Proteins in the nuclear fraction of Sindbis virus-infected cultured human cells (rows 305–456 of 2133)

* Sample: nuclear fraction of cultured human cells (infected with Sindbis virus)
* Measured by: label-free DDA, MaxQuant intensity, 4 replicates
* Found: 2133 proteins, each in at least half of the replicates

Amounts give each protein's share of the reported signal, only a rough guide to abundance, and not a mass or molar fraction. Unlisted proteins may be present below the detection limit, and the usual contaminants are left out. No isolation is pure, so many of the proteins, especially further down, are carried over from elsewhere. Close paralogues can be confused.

* WD40 repeat-containing protein SMU1 (SMU1) [Q2TAY7]; 430 ppm, known location: cytoplasm and nucleus
* Cytoskeleton-associated protein 4 (CKAP4) [Q07065]; 420 ppm, known location: endoplasmic reticulum and cell membrane
* Serine/threonine-protein kinase VRK1 (VRK1) [Q99986]; 420 ppm, known location: nucleus and cytoplasm
* Small ribosomal subunit protein eS28 (RPS28) [P62857]; 420 ppm, known location: cytoplasm and cytosol
* Guanine nucleotide-binding protein G(I)/G(S)/G(T) subunit beta-1 (GNB1) [P62873]; 420 ppm
* Serine/arginine-rich splicing factor 10 (SRSF10) [O75494]; 420 ppm, known location: nucleus and cytoplasm
* Far upstream element-binding protein 3 (FUBP3) [Q96I24]; 420 ppm, known location: nucleus
* Guanine nucleotide-binding protein-like 3 (GNL3) [Q9BVP2]; 420 ppm, known location: nucleus and nucleolus
* SWI/SNF-related matrix-associated actin-dependent regulator of chromatin subfamily A member 4 (SMARCA4) [P51532]; 420 ppm, known location: nucleus
* Chromobox protein homolog 5 (CBX5) [P45973]; 420 ppm, known location: nucleus and chromosome
* YLP motif-containing protein 1 (YLPM1) [P49750]; 410 ppm, known location: nucleus
* FACT complex subunit SSRP1 (SSRP1) [Q08945]; 410 ppm, known location: nucleus and nucleolus
* RRP12-like protein (RRP12) [Q5JTH9]; 410 ppm, known location: nucleus and nucleolus
* Nucleoporin p54 (NUP54) [Q7Z3B4]; 400 ppm, known location: nucleus and nuclear pore complex
* Serine-threonine kinase receptor-associated protein (STRAP) [Q9Y3F4]; 400 ppm, known location: cytoplasm and nucleus
* Calcium homeostasis endoplasmic reticulum protein (CHERP) [Q8IWX8]; 400 ppm, known location: cytoplasm and perinuclear region
* Small ribosomal subunit protein uS8 (RPS15A) [P62244]; 400 ppm, known location: cytoplasm and nucleus
* Proline-, glutamic acid- and leucine-rich protein 1 (PELP1) [Q8IZL8]; 390 ppm, known location: nucleus and nucleolus
* 14-3-3 protein zeta/delta (YWHAZ) [P63104]; 390 ppm, known location: cytoplasm and melanosome
* TAR DNA-binding protein 43 (TARDBP) [Q13148]; 390 ppm, known location: nucleus and cytoplasm
* Serine/threonine-protein phosphatase PGAM5, mitochondrial (PGAM5) [Q96HS1]; 380 ppm, known location: mitochondrion
* U5 small nuclear ribonucleoprotein 40 kDa protein (SNRNP40) [Q96DI7]; 380 ppm, known location: nucleus
* Host cell factor 1 (HCFC1) [P51610]; 380 ppm, known location: cytoplasm and nucleus
* Staphylococcal nuclease domain-containing protein 1 (SND1) [Q7KZF4]; 380 ppm, known location: cytoplasm and nucleus
* Structural maintenance of chromosomes flexible hinge domain-containing protein 1 (SMCHD1) [A6NHR9]; 380 ppm, known location: chromosome
* Small ribosomal subunit protein eS21 (RPS21) [P63220]; 370 ppm, known location: cytoplasm and cytosol
* Protein mago nashi homolog 2 (MAGOHB) [Q96A72]; 370 ppm, known location: nucleus
* Ribosome biogenesis protein BRX1 homolog (BRIX1) [Q8TDN6]; 370 ppm, known location: nucleus and nucleolus
* Peroxiredoxin-1 (PRDX1) [Q06830]; 370 ppm, known location: cytoplasm and melanosome
* Small ribosomal subunit protein uS7 (RPS5) [P46782]; 370 ppm, known location: cytoplasm and nucleus
* Core histone macro-H2A.2 (MACROH2A2) [Q9P0M6]; 370 ppm, known location: nucleus and chromosome
* Periodic tryptophan protein 2 homolog (PWP2) [Q15269]; 370 ppm, known location: nucleus and nucleolus
* Eukaryotic translation initiation factor 2 subunit 3 (EIF2S3/EIF2S3B) [P41091]; 370 ppm, known location: cytoplasm and cytosol
* Transformer-2 protein homolog alpha (TRA2A) [Q13595]; 370 ppm, known location: nucleus
* SWI/SNF complex subunit SMARCC2 (SMARCC2) [Q8TAQ2]; 370 ppm, known location: nucleus
* Histone H2A type 2-B (H2AC21) [Q8IUE6]; 360 ppm, known location: nucleus and chromosome
* Polyadenylate-binding protein 2 (PABPN1/BCL2L2) [Q86U42]; 360 ppm, known location: nucleus and cytoplasm
* Zinc finger MYM-type protein 2 (ZMYM2) [Q9UBW7]; 360 ppm, known location: nucleus
* Small ubiquitin-related modifier 1 (SUMO1) [P63165]; 360 ppm, known location: nucleus and cytoplasm
* RNA-splicing ligase RtcB homolog (RTCB) [Q9Y3I0]; 350 ppm, known location: nucleus and cytoplasm
* TATA-binding protein-associated factor 2N (TAF15) [Q92804]; 350 ppm, known location: nucleus and cytoplasm
* Protein polybromo-1 (PBRM1) [Q86U86]; 350 ppm, known location: nucleus
* Apoptosis inhibitor 5 (API5) [Q9BZZ5]; 350 ppm, known location: nucleus and cytoplasm
* Enhancer of mRNA-decapping protein 4 (EDC4) [Q6P2E9]; 350 ppm, known location: cytoplasm and p-body
* Serine/threonine-protein phosphatase PP1-alpha catalytic subunit (PPP1CA) [P62136]; 350 ppm, known location: cytoplasm and nucleus
* Coiled-coil domain-containing protein 86 (CCDC86) [Q9H6F5]; 350 ppm, known location: nucleus and chromosome
* Eukaryotic translation initiation factor 3 subunit I (EIF3I) [Q13347]; 350 ppm, known location: cytoplasm
* eIF5-mimic protein 1 (BZW2) [Q9Y6E2]; 350 ppm, known location: cytoplasm
* Nuclear valosin-containing protein-like (NVL) [O15381]; 350 ppm, known location: nucleus and nucleoplasm
* Ribosome biogenesis regulatory protein homolog (RRS1) [Q15050]; 350 ppm, known location: nucleus and nucleolus
* Small ribosomal subunit protein eS7 (RPS7) [P62081]; 350 ppm, known location: cytoplasm and cytoskeleton
* Large ribosomal subunit protein eL14 (RPL14) [P50914]; 350 ppm, known location: cytoplasm
* Large ribosomal subunit protein uL16 (RPL10) [P27635]; 340 ppm, known location: cytoplasm
* Microfibrillar-associated protein 1 (MFAP1) [P55081]; 340 ppm, known location: nucleus
* Gem-associated protein 5 (GEMIN5) [Q8TEQ6]; 340 ppm, known location: nucleus and nucleoplasm
* Nesprin-1 (SYNE1) [Q8NF91]; 340 ppm, known location: nucleus and cytoplasm
* Junction plakoglobin (JUP) [P14923]; 340 ppm, known location: cell junction and adherens junction
* Pleiotropic regulator 1 (PLRG1) [O43660]; 340 ppm, known location: nucleus
* U4/U6.U5 tri-snRNP-associated protein 1 (SART1) [O43290]; 340 ppm, known location: nucleus
* Small ribosomal subunit protein eS12 (RPS12) [P25398]; 340 ppm, known location: cytoplasm and nucleus
* Serine/threonine-protein phosphatase PP1-gamma catalytic subunit (PPP1CC) [P36873]; 340 ppm, known location: cytoplasm and nucleus
* Sister chromatid cohesion protein PDS5 homolog B (PDS5B) [Q9NTI5]; 340 ppm, known location: nucleus
* Ribosomal RNA processing protein 1 homolog A (RRP1) [P56182]; 330 ppm, known location: nucleus and nucleolus
* Heterogeneous nuclear ribonucleoprotein H2 (HNRNPH2) [P55795]; 330 ppm, known location: nucleus and nucleoplasm
* Double-strand break repair protein MRE11 (MRE11) [P49959]; 330 ppm, known location: nucleus and chromosome
* WD repeat-containing protein 18 (WDR18) [Q9BV38]; 330 ppm, known location: nucleus and nucleolus
* 14-3-3 protein beta/alpha (YWHAB) [P31946]; 330 ppm, known location: cytoplasm and melanosome
* Large ribosomal subunit protein uL15 (RPL27A) [P46776]; 330 ppm, known location: cytoplasm
* CCAAT/enhancer-binding protein zeta (CEBPZ) [Q03701]; 330 ppm, known location: nucleus
* Small ribosomal subunit protein eS17 (RPS17) [P08708]; 330 ppm, known location: cytoplasm and nucleus
* Msx2-interacting protein (SPEN) [Q96T58]; 330 ppm, known location: nucleus
* Desmoglein-2 (DSG2) [Q14126]; 320 ppm, known location: cell membrane and cell junction
* Pescadillo homolog (PES1) [O00541]; 320 ppm, known location: nucleus and nucleolus
* Far upstream element-binding protein 2 (KHSRP) [Q92945]; 320 ppm, known location: nucleus and cytoplasm
* RNA-binding protein 3 (RBM3) [P98179]; 320 ppm, known location: nucleus and cytoplasm
* MICOS complex subunit MIC60 (IMMT) [Q16891]; 320 ppm, known location: mitochondrion
* Probable ATP-dependent RNA helicase DDX6 (DDX6) [P26196]; 320 ppm, known location: cytoplasm and p-body
* Chromatin target of PRMT1 protein (CHTOP) [Q9Y3Y2]; 320 ppm, known location: nucleus and nucleolus
* Endoplasmic reticulum chaperone BiP (HSPA5) [P11021]; 320 ppm, known location: endoplasmic reticulum and melanosome
* Paraspeckle component 1 (PSPC1) [Q8WXF1]; 320 ppm, known location: nucleus and nucleolus
* Probable ATP-dependent RNA helicase DDX27 (DDX27) [Q96GQ7]; 320 ppm, known location: nucleus and nucleolus
* Tight junction protein 1 (TJP1) [Q07157]; 320 ppm, known location: cell membrane and cell junction
* mRNA export factor RAE1 (RAE1) [P78406]; 320 ppm, known location: cytoplasm and nucleus
* Death-inducer obliterator 1 (DIDO1) [Q9BTC0]; 310 ppm, known location: cytoplasm and nucleus
* Splicing factor 45 (RBM17) [Q96I25]; 310 ppm, known location: nucleus
* Pogo transposable element with ZNF domain (POGZ) [Q7Z3K3]; 310 ppm, known location: nucleus and chromosome
* ATP-dependent RNA helicase DDX1 (DDX1) [Q92499]; 310 ppm, known location: nucleus and cytoplasm
* Filamin-B (FLNB) [O75369]; 310 ppm, known location: cytoplasm and cell cortex
* Large ribosomal subunit protein uL29 (RPL35) [P42766]; 310 ppm, known location: cytoplasm
* RNA 2'-O-methyltransferase FBLL1 (FBLL1) [A6NHQ2]; 310 ppm, known location: nucleus and nucleolus
* Large ribosomal subunit protein eL28 (RPL28) [P46779]; 310 ppm, known location: cytoplasm
* Actin-like protein 6A (ACTL6A) [O96019]; 310 ppm, known location: nucleus
* Cellular tumor antigen p53 (TP53) [P04637]; 300 ppm, known location: cytoplasm and nucleus
* Bromodomain-containing protein 4 (BRD4) [O60885]; 300 ppm, known location: nucleus and chromosome
* Protein Red (IK) [Q13123]; 300 ppm, known location: nucleus and nucleoplasm
* Transitional endoplasmic reticulum ATPase (VCP) [P55072]; 300 ppm, known location: cytoplasm and cytosol
* High mobility group protein HMGI-C (HMGA2) [P52926]; 300 ppm, known location: nucleus
* ATP-dependent RNA helicase DDX50 (DDX50) [Q9BQ39]; 300 ppm, known location: nucleus and nucleolus
* Eukaryotic translation initiation factor 3 subunit F (EIF3F) [O00303]; 300 ppm, known location: cytoplasm
* Histone deacetylase 2 (HDAC2) [Q92769]; 300 ppm, known location: nucleus and cytoplasm
* La-related protein 1 (LARP1) [Q6PKG0]; 300 ppm, known location: cytoplasm and cytoplasmic granule
* Serine/arginine-rich splicing factor 5 (SRSF5) [Q13243]; 300 ppm, known location: nucleus
* RNA-binding protein FXR2 (FXR2) [P51116]; 290 ppm, known location: cytoplasm and cytoplasmic ribonucleoprotein granule
* Non-histone chromosomal protein HMG-14 (HMGN1) [P05114]; 290 ppm, known location: nucleus and cytoplasm
* Polymerase delta-interacting protein 3 (POLDIP3) [Q9BY77]; 290 ppm, known location: nucleus and cytoplasm
* Nuclear receptor coactivator 5 (NCOA5) [Q9HCD5]; 290 ppm, known location: nucleus
* Zinc finger RNA-binding protein (ZFR) [Q96KR1]; 290 ppm, known location: nucleus and cytoplasm
* Nuclear pore complex protein Nup88 (NUP88) [Q99567]; 290 ppm, known location: nucleus and nuclear pore complex
* SWI/SNF-related matrix-associated actin-dependent regulator of chromatin subfamily E member 1 (SMARCE1) [Q969G3]; 290 ppm, known location: nucleus
* Ataxin-2-like protein (ATXN2L) [Q8WWM7]; 290 ppm, known location: membrane and cytoplasm
* Non-selective voltage-gated ion channel VDAC3 (VDAC3) [Q9Y277]; 290 ppm, known location: mitochondrion and membrane
* Eukaryotic translation initiation factor 6 (EIF6) [P56537]; 290 ppm, known location: cytoplasm and nucleus
* Large ribosomal subunit protein eL38 (RPL38) [P63173]; 280 ppm, known location: cytoplasm
* E3 ubiquitin-protein ligase UHRF1 (UHRF1) [Q96T88]; 280 ppm, known location: nucleus
* Small ribosomal subunit protein eS27 (RPS27) [P42677]; 280 ppm, known location: cytoplasm and nucleus
* Zinc finger protein 638 (ZNF638) [Q14966]; 280 ppm, known location: nucleus
* Probable ATP-dependent RNA helicase DDX47 (DDX47) [Q9H0S4]; 280 ppm, known location: nucleus and nucleolus
* Histone H2A type 1-C (H2AC6/H2AC25/H2AC4) [Q93077]; 280 ppm, known location: nucleus and chromosome
* Small nuclear ribonucleoprotein E (SNRPE) [P62304]; 280 ppm, known location: cytoplasm and cytosol
* Nucleolar protein 11 (NOL11) [Q9H8H0]; 280 ppm, known location: nucleus and nucleolus
* Nuclear pore complex protein Nup160 (NUP160) [Q12769]; 280 ppm, known location: nucleus and nuclear pore complex
* Large ribosomal subunit protein eL30 (RPL30) [P62888]; 280 ppm, known location: cytoplasm
* Double-stranded RNA-binding protein Staufen homolog 1 (STAU1) [O95793]; 280 ppm, known location: cytoplasm and rough endoplasmic reticulum
* RNA-binding protein 15 (RBM15) [Q96T37]; 280 ppm, known location: nucleus and nucleoplasm
* Leucine-rich PPR motif-containing protein, mitochondrial (LRPPRC) [P42704]; 280 ppm, known location: mitochondrion and nucleus
* Ribosome biogenesis protein WDR12 (WDR12) [Q9GZL7]; 280 ppm, known location: nucleus and nucleolus
* Ribosome biogenesis protein BOP1 (BOP1) [Q14137]; 270 ppm, known location: nucleus and nucleolus
* U3 small nucleolar RNA-associated protein 14 homolog A (UTP14A) [Q9BVJ6]; 270 ppm, known location: nucleus and nucleolus
* Ubiquitin carboxyl-terminal hydrolase 39 (USP39) [Q53GS9]; 270 ppm, known location: nucleus
* Small nuclear ribonucleoprotein F (SNRPF) [P62306]; 270 ppm, known location: cytoplasm and cytosol
* Cold shock domain-containing protein E1 (CSDE1) [O75534]; 270 ppm, known location: cytoplasm and stress granule
* PH-interacting protein (PHIP) [Q8WWQ0]; 270 ppm, known location: nucleus
* Proliferating cell nuclear antigen (PCNA) [P12004]; 270 ppm, known location: nucleus
* DAZ-associated protein 1 (DAZAP1) [Q96EP5]; 270 ppm, known location: cytoplasm and nucleus
* Mitotic spindle assembly checkpoint protein MAD1 (MAD1L1) [Q9Y6D9]; 260 ppm, known location: nucleus and chromosome
* Bromodomain-containing protein 2 (BRD2) [P25440]; 260 ppm, known location: nucleus and chromosome
* Activity-dependent neuroprotector homeobox protein (ADNP) [Q9H2P0]; 260 ppm, known location: nucleus and chromosome
* Flotillin-2 (FLOT2) [Q14254]; 260 ppm, known location: cell membrane and membrane
* Myosin-9 (MYH9) [P35579]; 260 ppm, known location: cytoplasm and cytoskeleton
* U4/U6 small nuclear ribonucleoprotein Prp3 (PRPF3) [O43395]; 260 ppm, known location: nucleus
* Putative RNA-binding protein Luc7-like 2 (LUC7L2/FMC1) [Q9Y383]; 260 ppm, known location: nucleus and nucleoplasm
* Large ribosomal subunit protein uL13 (RPL13A) [P40429]; 260 ppm, known location: cytoplasm
* Nuclear pore complex protein Nup85 (NUP85) [Q9BW27]; 260 ppm, known location: nucleus and nuclear pore complex
* Regulator of nonsense transcripts 1 (UPF1) [Q92900]; 260 ppm, known location: cytoplasm and p-body
* Eukaryotic translation initiation factor 2 subunit 1 (EIF2S1) [P05198]; 260 ppm, known location: cytoplasm and stress granule
* Zinc finger CCCH domain-containing protein 11A (ZC3H11A) [O75152]; 260 ppm, known location: nucleus
* Splicing factor U2AF 35 kDa subunit (U2AF1) [Q01081]; 250 ppm, known location: nucleus
* U1 small nuclear ribonucleoprotein C (SNRPC) [P09234]; 250 ppm, known location: nucleus
* Protein PRRC2C (PRRC2C) [Q9Y520]; 250 ppm, known location: cytoplasm and stress granule
* Exosome RNA helicase MTR4 (MTREX) [P42285]; 250 ppm, known location: nucleus and nucleoplasm
* Ribosomal biogenesis protein LAS1L (LAS1L) [Q9Y4W2]; 250 ppm, known location: nucleus and nucleolus
* WD repeat-containing protein 75 (WDR75) [Q8IWA0]; 250 ppm, known location: nucleus and nucleolus